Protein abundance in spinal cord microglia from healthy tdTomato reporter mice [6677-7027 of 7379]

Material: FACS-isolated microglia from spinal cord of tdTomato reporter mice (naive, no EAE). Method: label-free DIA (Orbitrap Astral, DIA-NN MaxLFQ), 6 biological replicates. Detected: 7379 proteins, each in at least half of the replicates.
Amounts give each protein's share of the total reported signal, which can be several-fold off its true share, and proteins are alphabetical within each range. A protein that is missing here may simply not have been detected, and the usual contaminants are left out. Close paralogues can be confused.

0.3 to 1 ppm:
Ache (Acetylcholinesterase); Acyp2 (Acylphosphatase-2); AI597479 (Ashwin); Akap5 (A-kinase anchor protein 5); Akt1s1 (Proline-rich AKT1 substrate 1); Amz1 (Archaemetzincin-1); Ankrd13d (Ankyrin repeat domain-containing protein 13D); Ano8 (Anoctamin-8); Antkmt (Adenine nucleotide translocase lysine N-methyltransferase); Appbp2 (Amyloid protein-binding protein 2); Arvcf (Splicing regulator ARVCF); Atg14 (Beclin 1-associated autophagy-related key regulator); Atrip (ATR-interacting protein); B3galt4 (Beta-1,3-galactosyltransferase 4); Bank1 (B-cell scaffold protein with ankyrin repeats); Bcas1 (Breast carcinoma-amplified sequence 1 homolog); Bcl2 (Apoptosis regulator Bcl-2); Bcor (BCL-6 corepressor); Bcr (Breakpoint cluster region protein); Bdp1 (Transcription factor TFIIIB component B'' homolog); Braf (Serine/threonine-protein kinase B-raf); Capn15 (Calpain-15); Cbx6 (Chromobox protein homolog 6); Ccnq (Cyclin-Q); Cd200 (OX-2 membrane glycoprotein); Cd200r1 (Cell surface glycoprotein CD200 receptor 1).
Cd300ld3 (CMRF35-like molecule 3); Cd33 (Myeloid cell surface antigen CD33); Cdc42ep4 (Cdc42 effector protein 4); Cdk18 (Cyclin-dependent kinase 18); Cfap36 (Cilia- and flagella-associated protein 36); Chl1 (Neural cell adhesion molecule L1-like protein); Cntfr (Ciliary neurotrophic factor receptor subunit alpha); Cntn2 (Contactin-2); Cpm (Carboxypeptidase M); Cpne6 (Copine-6); Crlf2 (Cytokine receptor-like factor 2); Ctif (CBP80/20-dependent translation initiation factor); D2hgdh (D-2-hydroxyglutarate dehydrogenase, mitochondrial); Dag1 (Dystroglycan 1); Dedd (Death effector domain-containing protein); Dgkd (Diacylglycerol kinase delta); Dnajc30 (DnaJ homolog subfamily C member 30, mitochondrial); Dnajc6 (Auxilin); Dnase1 (Deoxyribonuclease-1); Dolk (Dolichol kinase); Dph2 (2-(3-amino-3-carboxypropyl)histidine synthase subunit 2); Dph6 (Diphthine--ammonia ligase); Dtd2 (D-aminoacyl-tRNA deacylase 2); Dusp1 (Dual specificity protein phosphatase 1); Eef1akmt4 (EEF1A lysine methyltransferase 4); Elapor2 (Endosome/lysosome-associated apoptosis and autophagy regulator family member 2).
Elp6 (Elongator complex protein 6); Eml1 (Echinoderm microtubule-associated protein-like 1); Eng (Endoglin); Entpd3 (Ectonucleoside triphosphate diphosphohydrolase 3); Entpd6 (Ectonucleoside triphosphate diphosphohydrolase 6); Epn2 (Epsin-2); Eral1 (GTPase Era, mitochondrial); Ermn (Ermin); Ext1 (Exostosin-1); Fam136a (Protein FAM136A); Fam193a (Protein FAM193A); Fbxl4 (F-box/LRR-repeat protein 4); Fbxl8 (F-box/LRR-repeat protein 8); Fbxo30 (F-box only protein 30); Fbxo42 (F-box only protein 42); Fem1b (Protein fem-1 homolog B); Fhip1b (FHF complex subunit HOOK-interacting protein 1B); Fitm2 (Acyl-coenzyme A diphosphatase FITM2); Flywch1 (FLYWCH-type zinc finger-containing protein 1); Foxj2 (Forkhead box protein J2); Fut11 (GDP-fucose protein O-fucosyltransferase 4); Gab1 (GRB2-associated-binding protein 1); Gabrg2 (Gamma-aminobutyric acid receptor subunit gamma-2); Gad2 (Glutamate decarboxylase 2); Gap43 (Neuromodulin); Garnl3 (GTPase-activating Rap/Ran-GAP domain-like protein 3).
Gas6 (Growth arrest-specific protein 6); Gcnt1 (Beta-1,3-galactosyl-O-glycosyl-glycoprotein beta-1,6-N-acetylglucosaminyltransferase); Glb1l (Beta-galactosidase-1-like protein); Gmcl1 (Germ cell-less protein-like 1); Gnaz (Guanine nucleotide-binding protein G(z) subunit alpha); Gng10 (Guanine nucleotide-binding protein G(I)/G(S)/G(O) subunit gamma-10); Gpatch2l (G patch domain-containing protein 2-like); Gpatch3 (G patch domain-containing protein 3); Gpr183 (G-protein coupled receptor 183); Grm5 (Metabotropic glutamate receptor 5); Gzf1 (GDNF-inducible zinc finger protein 1); Haghl (Hydroxyacylglutathione hydrolase-like protein); Haspin (Serine/threonine-protein kinase haspin); Haus7 (HAUS augmin-like complex subunit 7); Hcn2 (Potassium/sodium hyperpolarization-activated cyclic nucleotide-gated channel 2); Hells (Lymphocyte-specific helicase); Herpud2 (Homocysteine-responsive endoplasmic reticulum-resident ubiquitin-like domain member 2 protein); Hhex (Hematopoietically-expressed homeobox protein Hhex); Hivep3 (Transcription factor HIVEP3); Hmg20a (High mobility group protein 20A); Idnk (Probable gluconokinase); Ids (Iduronate 2-sulfatase); Ino80c (INO80 complex subunit C); Ipcef1 (Interactor protein for cytohesin exchange factors 1); Itpripl2 (Inositol 1,4,5-trisphosphate receptor-interacting protein-like 2); Jade3 (Protein Jade-3).
Kcnc3 (Voltage-gated potassium channel KCNC3); Kct2 (Keratinocyte-associated transmembrane protein 2); Kdm7a (Lysine-specific demethylase 7A); Klhl42 (Kelch-like protein 42); Klhl7 (Kelch-like protein 7); Krcc1 (Lysine-rich coiled-coil protein 1); Limd1 (LIM domain-containing protein 1); Lin54 (Protein lin-54 homolog); Lin7c (Protein lin-7 homolog C); Ltap1 (Protein C1orf43 homolog); Mad2l1bp (MAD2L1-binding protein); Med13l (Mediator of RNA polymerase II transcription subunit 13-like); Metap1d (Methionine aminopeptidase 1D, mitochondrial); Mitf (Microphthalmia-associated transcription factor); Mkrn2 (E3 ubiquitin-protein ligase makorin-2); Mnat1 (CDK-activating kinase assembly factor MAT1); Mppe1 (Metallophosphoesterase 1); Mrpl49 (Large ribosomal subunit protein mL49); Mrpl53 (Large ribosomal subunit protein mL53); Mterf4 (Transcription termination factor 4, mitochondrial); Mtrr (Methionine synthase reductase); Mtss1 (Protein MTSS 1); Naip5 (Baculoviral IAP repeat-containing protein 1e); Nckap5l (Nck-associated protein 5-like); Ncoa1 (Nuclear receptor coactivator 1); Nek3 (Serine/threonine-protein kinase Nek3).
Nipa1 (Magnesium transporter NIPA1); Nmnat1 (Nicotinamide/nicotinic acid mononucleotide adenylyltransferase 1); Nol4l (Nucleolar protein 4-like); Nop53 (Ribosome biogenesis protein NOP53); Nrif1 (Neurotrophin receptor-interacting factor 1); Nsmce3 (Non-structural maintenance of chromosomes element 3 homolog); Nsun4 (5-cytosine rRNA methyltransferase NSUN4); Nudt6 (Nucleoside diphosphate-linked moiety X motif 6); Olr1 (Oxidized low-density lipoprotein receptor 1); Ormdl1 (ORM1-like protein 1); Pank1 (Pantothenate kinase 1); Papolg (Poly(A) polymerase gamma); Parp8 (Protein mono-ADP-ribosyltransferase PARP8); Pigw (Glucosaminyl-phosphatidylinositol-acyltransferase PIGW); Pkig (cAMP-dependent protein kinase inhibitor gamma); Pm20d1 (N-fatty-acyl-amino acid synthase/hydrolase PM20D1); Poc1a (POC1 centriolar protein homolog A); Poli (DNA polymerase iota); Polr1g (DNA-directed RNA polymerase I subunit RPA34); Pomt1 (Protein O-mannosyl-transferase 1); Pou2f1 (POU domain, class 2, transcription factor 1); Ppfia2 (Liprin-alpha-2); Ppm1e (Protein phosphatase 1E); Prrt2 (Proline-rich transmembrane protein 2); Ptp4a3 (Protein tyrosine phosphatase type IVA 3); Q91WD4 (UPF0415 protein C7orf25 homolog).
R3hcc1l (Coiled-coil domain-containing protein R3HCC1L); Rab13 (Ras-related protein Rab-13); Rab40c (Ras-related protein Rab-40C); Rabl2 (Rab-like protein 2A); Ralgapa2 (Ral GTPase-activating protein subunit alpha-2); Ralgps2 (Ras-specific guanine nucleotide-releasing factor RalGPS2); Rbfa (Putative ribosome-binding factor A, mitochondrial); Rbm12b1 (RNA-binding protein 12B-A); Recql5 (ATP-dependent DNA helicase Q5); Rere (Arginine-glutamic acid dipeptide repeats protein); Rest (RE1-silencing transcription factor); Rexo1 (RNA exonuclease 1 homolog); Rfxap (Regulatory factor X-associated protein); Rhbdd1 (Rhomboid-related protein 4); Rnf181 (E3 ubiquitin-protein ligase RNF181); Rnf220 (E3 ubiquitin-protein ligase Rnf220); Rnpepl1 (Aminopeptidase RNPEPL1); Rpusd2 (Pseudouridylate synthase RPUSD2); Rrm2b (Ribonucleoside-diphosphate reductase subunit M2 B); Rttn (Rotatin); S100a1 (Protein S100-A1); S1pr1 (Sphingosine 1-phosphate receptor 1); Samd1 (Sterile alpha motif domain-containing protein 1); Serpinb5 (Serpin B5); Setd6 (N-lysine methyltransferase SETD6); Shfl (Shiftless antiviral inhibitor of ribosomal frameshifting protein homolog).
Siglec5 (Sialic acid-binding Ig-like lectin 5); Slc30a1 (Proton-coupled zinc antiporter SLC30A1); Slc6a5 (Sodium- and chloride-dependent glycine transporter 2); Slf2 (SMC5-SMC6 complex localization factor protein 2); Slx9 (Ribosome biogenesis protein SLX9 homolog); Smug1 (Single-strand selective monofunctional uracil DNA glycosylase); Snrk (SNF-related serine/threonine-protein kinase); Snx11 (Sorting nexin-11); Sorcs2 (VPS10 domain-containing receptor SorCS2); Sppl3 (Signal peptide peptidase-like 3); Ssbp3 (Single-stranded DNA-binding protein 3); St3gal4 (CMP-N-acetylneuraminate-beta-galactosamide-alpha-2,3-sialyltransferase 4); St3gal5 (Lactosylceramide alpha-2,3-sialyltransferase); Stambpl1 (AMSH-like protease); Stradb (STE20-related kinase adapter protein beta); Synm (Synemin); Taf8 (Transcription initiation factor TFIID subunit 8); Tafazzin (Tafazzin); Tceal1 (Transcription elongation factor A protein-like 1); Tdrd3 (Tudor domain-containing protein 3); Timm17a (Mitochondrial import inner membrane translocase subunit Tim17-A); Timp2 (Metalloproteinase inhibitor 2); Tmco3 (Transmembrane and coiled-coil domain-containing protein 3); Tmem134 (Transmembrane protein 134); Tmem163 (Transmembrane protein 163); Tmem59 (Transmembrane protein 59).
Tmtc4 (Protein O-mannosyl-transferase TMTC4); Trim11 (E3 ubiquitin-protein ligase TRIM11); Trub1 (Pseudouridylate synthase TRUB1); Tsen15 (tRNA-splicing endonuclease subunit Sen15); Tspan9 (Tetraspanin-9); Ttc17 (Tetratricopeptide repeat protein 17); Ube2q2 (Ubiquitin-conjugating enzyme E2 Q2); Ubl7 (Ubiquitin-like protein 7); Ubqln2 (Ubiquilin-2); Ubqln4 (Ubiquilin-4); Ucp3 (Putative mitochondrial transporter UCP3); Usp11 (Ubiquitin carboxyl-terminal hydrolase 11); Vezt (Vezatin); Wdr25 (WD repeat-containing protein 25); Wdtc1 (WD and tetratricopeptide repeats protein 1); Xylt2 (Xylosyltransferase 2); Yju2 (Splicing factor YJU2); Zbed6 (Zinc finger BED domain-containing protein 6); Zc3h12a (Endoribonuclease ZC3H12A); Zcchc2 (Zinc finger CCHC domain-containing protein 2); Zfand1 (AN1-type zinc finger protein 1); Zmat1 (Zinc finger matrin-type protein 1); Znf516 (Zinc finger protein 516).

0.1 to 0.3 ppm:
Abca7 (ATP-binding cassette sub-family A member 7); Abcg3 (ATP-binding cassette sub-family G member 3); Abhd17c (Alpha/beta hydrolase domain-containing protein 17C); Abi2 (Abl interactor 2); Adh1 (Alcohol dehydrogenase 1); Agap1 (Arf-GAP with GTPase, ANK repeat and PH domain-containing protein 1); Ahdc1 (Transcription factor Gibbin); Aig1 (Androgen-induced gene 1 protein); Anapc10 (Anaphase-promoting complex subunit 10); Anln (Anillin); Asb3 (Ankyrin repeat and SOCS box protein 3); Atpsckmt (ATP synthase subunit C lysine N-methyltransferase); Atxn1l (Ataxin-1-like); Borcs8 (BLOC-1-related complex subunit 8); Brpf3 (Bromodomain and PHD finger-containing protein 3); Btbd9 (BTB/POZ domain-containing protein 9); Cdc26 (Anaphase-promoting complex subunit CDC26); Cemip2 (Cell surface hyaluronidase); Cep112 (Centrosomal protein of 112 kDa); Cep63 (Centrosomal protein of 63 kDa); Cep76 (Centrosomal protein of 76 kDa); Chfr (E3 ubiquitin-protein ligase CHFR); Chic2 (Cysteine-rich hydrophobic domain-containing protein 2); Cntnap2 (Contactin-associated protein-like 2); Cox7a2l (Cytochrome c oxidase subunit 7A2-like, mitochondrial); Crebrf (CREB3 regulatory factor).
Cry1 (Cryptochrome-1); Cyp2d11 (Cytochrome P450 2D11); D3Ertd751e (UPF0462 protein C4orf33 homolog); Dagla (Diacylglycerol lipase-alpha); Dtx4 (E3 ubiquitin-protein ligase DTX4); Ecscr (Endothelial cell-specific chemotaxis regulator); Egfr (Epidermal growth factor receptor); Ehd3 (EH domain-containing protein 3); Etv3 (ETS translocation variant 3); Fbxl15 (F-box/LRR-repeat protein 15); Fdft1 (Squalene synthase); Fdx2 (Ferredoxin-2, mitochondrial); Foxn3 (Forkhead box protein N3); Foxo3 (Forkhead box protein O3); Fpgs (Folylpolyglutamate synthase, mitochondrial); Fzr1 (Fizzy-related protein homolog); Gabrb3 (Gamma-aminobutyric acid receptor subunit beta-3); Gatad1 (GATA zinc finger domain-containing protein 1); Gca (Grancalcin); Glce (D-glucuronyl C5-epimerase); Grk3 (G protein-coupled receptor kinase 3); Gtpbp6 (Putative GTP-binding protein 6); Hbb-bh1 (Hemoglobin subunit beta-H1); Hbp1 (HMG box-containing protein 1); Hide1 (Protein HIDE1); Hlx (H2.0-like homeobox protein).
Jam2 (Junctional adhesion molecule B); Kansl2 (KAT8 regulatory NSL complex subunit 2); Kifc3 (Kinesin-like protein KIFC3); Klf3 (Krueppel-like factor 3); Klhdc10 (Kelch domain-containing protein 10); Klhl18 (Kelch-like protein 18); Klhl3 (Kelch-like protein 3); Knop1 (Lysine-rich nucleolar protein 1); Ldaf1 (Lipid droplet assembly factor 1); Limk2 (LIM domain kinase 2); Lpl (Lipoprotein lipase); Maged1 (Melanoma-associated antigen D1); Mblac1 (Metallo-beta-lactamase domain-containing protein 1); Med6 (Mediator of RNA polymerase II transcription subunit 6); Mettl18 (Histidine protein methyltransferase 1 homolog); Mmab (Corrinoid adenosyltransferase MMAB); Mmgt2 (Membrane magnesium transporter 2); Mrpl35 (Large ribosomal subunit protein bL35m); Mrpl42 (Large ribosomal subunit protein mL42); Msl3 (MSL complex subunit 3); Mtrf1l (Peptide chain release factor 1-like, mitochondrial); Mvk (Mevalonate kinase); Ndel1 (Nuclear distribution protein nudE-like 1); Nprl3 (GATOR1 complex protein NPRL3); Pcgf1 (Polycomb group RING finger protein 1); Pcnx3 (Pecanex-like protein 3).
Phactr4 (Phosphatase and actin regulator 4); Phc3 (Polyhomeotic-like protein 3); Phka1 (Phosphorylase b kinase regulatory subunit alpha, skeletal muscle isoform); Pias2 (E3 SUMO-protein ligase PIAS2); Pms2 (Mismatch repair endonuclease PMS2); Pomt2 (Protein O-mannosyl-transferase 2); Ppm1k (Protein phosphatase Mn(2+)-dependent 1K); Ppp2r3c (Serine/threonine-protein phosphatase 2A regulatory subunit B'' subunit gamma); Prkce (Protein kinase C epsilon type); Prmt2 (Protein arginine N-methyltransferase 2); Pyroxd1 (Pyridine nucleotide-disulfide oxidoreductase domain-containing protein 1); Rab3ip (Rab-3A-interacting protein); Rbpms (RNA-binding protein with multiple splicing); Ripor1 (Rho family-interacting cell polarization regulator 1); Rnf214 (RING finger protein 214); Rnf5 (E3 ubiquitin-protein ligase RNF5); Rnf6 (E3 ubiquitin-protein ligase RNF6); Scap (Sterol regulatory element-binding protein cleavage-activating protein); Sirt3 (NAD-dependent protein deacetylase sirtuin-3); Slc30a4 (Probable proton-coupled zinc antiporter SLC30A4); Slc7a6 (Y+L amino acid transporter 2); Smn1 (Survival motor neuron protein); Spice1 (Spindle and centriole-associated protein 1); St6gal1 (Beta-galactoside alpha-2,6-sialyltransferase 1); St8sia6 (Alpha-2,8-sialyltransferase 8F); Surf2 (Surfeit locus protein 2).
Sv2b (Synaptic vesicle glycoprotein 2B); Tasor2 (Protein TASOR 2); Tbc1d31 (TBC1 domain family member 31); Tent5a (Terminal nucleotidyltransferase 5A); Tmem71 (Transmembrane protein 71); Tnrc18 (Trinucleotide repeat-containing gene 18 protein); Tom1l2 (TOM1-like protein 2); Topbp1 (DNA topoisomerase 2-binding protein 1); Tpk1 (Thiamine pyrophosphokinase 1); Ttc7b (Tetratricopeptide repeat protein 7B); Ube2a (Ubiquitin-conjugating enzyme E2 A); Vangl2 (Vang-like protein 2); Wfs1 (Wolframin); Xpr1 (Solute carrier family 53 member 1); Yeats2 (YEATS domain-containing protein 2); Zcchc4 (rRNA N(6)-adenosine-methyltransferase ZCCHC4).